# Zymomonas mobilis ZMO1571, Cytochrome bd ubiquinol oxidase subunit I

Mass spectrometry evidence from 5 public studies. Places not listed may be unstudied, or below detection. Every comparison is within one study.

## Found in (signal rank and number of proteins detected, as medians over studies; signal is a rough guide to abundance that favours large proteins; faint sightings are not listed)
• cultured cells [no. 540 of 1500 (5 studies, 350 to 600)]

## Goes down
• 25% hydrolysate vs minimal medium, in Zymomonas mobilis ZM4 cultures grown anaerobically: 1.5× (n=3)
• 50% hydrolysate vs minimal medium, in Zymomonas mobilis ZM4 cultures grown anaerobically: 1.9× (n=3)
• 100% hydrolysate vs minimal medium, in Zymomonas mobilis ZM4 cultures grown anaerobically: 1.8× (n=3)
• 0.1 M isobutanol vs untreated minimal medium, in Zymomonas mobilis ZM4 cultures grown anaerobically: 1.8× (n=4)
• 0.15 M isobutanol vs untreated minimal medium, in Zymomonas mobilis ZM4 cultures grown anaerobically: 6.7× (n=4)